## TAF3 Transcription initiation factor TFIID subunit 3 in Saccharomyces cerevisiae

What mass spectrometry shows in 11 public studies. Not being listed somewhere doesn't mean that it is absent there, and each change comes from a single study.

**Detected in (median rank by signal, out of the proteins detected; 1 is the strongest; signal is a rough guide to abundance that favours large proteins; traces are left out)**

  cultured cells — no. 2600 of 4100 (5 studies, 2200 to 2700)

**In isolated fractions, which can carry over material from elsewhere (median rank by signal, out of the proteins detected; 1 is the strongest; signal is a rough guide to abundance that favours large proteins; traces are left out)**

  cultured cells, chromatin — no. 970 of 4600 (1 study)

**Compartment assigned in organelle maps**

  nucleus — yeast cells

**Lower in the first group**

  soluble fraction of Saccharomyces cerevisiae cultures; 46 °C for 30 min vs 25 °C: quantified only in 25 °C (n=3)
  chromatin fraction of alpha-factor G1-arrested Saccharomyces cerevisiae cells; Zeocin vs untreated, in wild-type cells: 2x (n=3)

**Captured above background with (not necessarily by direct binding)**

  anti-HA pull-downs from Saccharomyces cerevisiae cell lysates; HA-PUB1 mutant N pull-down vs background control pull-down: 2.2x (n=5)
  anti-FLAG pull-downs from Saccharomyces cerevisiae cells; Taf2-Flag pull-down vs untagged strain: quantified only in Taf2 wild type (n=3)
  anti-FLAG pull-downs from Saccharomyces cerevisiae cells; Taf2ΔC1261-Flag pull-down vs untagged strain: quantified only in Taf2 truncated (n=3)